# MIRO2, Mitochondrial Rho GTPase 2 in Arabidopsis thaliana

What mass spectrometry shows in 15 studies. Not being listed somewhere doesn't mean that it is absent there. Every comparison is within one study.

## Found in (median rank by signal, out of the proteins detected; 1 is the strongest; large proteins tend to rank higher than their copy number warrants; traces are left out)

- mature pollen  no. 840 of 3700 (1 study)
- cell suspension culture  no. 1900 of 4800 (1 study)
- root  no. 3000 of 7100 (4 studies, 880 to 3900)
- cultured cells  no. 2300 of 3500 (1 study)
- seedling  no. 3100 of 4900 (3 studies, 2600 to 4000)
- whole plant  no. 4500 of 8500 (2 studies, 4400 to 4500)

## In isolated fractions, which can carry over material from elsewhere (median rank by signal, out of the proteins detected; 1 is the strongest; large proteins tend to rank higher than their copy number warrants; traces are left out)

- root, plasma membrane  no. 700 of 4800 (1 study)

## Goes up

- 150 mM NaCl for 2 days vs untreated, in Col-0, in seedlings of Arabidopsis thaliana Col-0: 1.9x (n=3)
- nitrogen starvation vs control with nitrogen, in atg8 nine-gene mutant, in Arabidopsis thaliana plants: 1.8x (n=4)

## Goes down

- Cvi-0 vs Col-0, imbibed seeds, polysomal fraction, in seeds of Arabidopsis thaliana accession Cvi-0 vs seeds of Arabidopsis thaliana accession Col-0: 2.3x (n=3)
- nitrogen starvation vs control with nitrogen, in atg7 knockout, in Arabidopsis thaliana plants: 2.7x (n=4)

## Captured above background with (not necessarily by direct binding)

- mRACE pull-down of MTF-labelled mitochondria vs wild-type negative control, root cultures, in mRACE affinity purifications from Arabidopsis thaliana root cultures: 2.2x (n=3)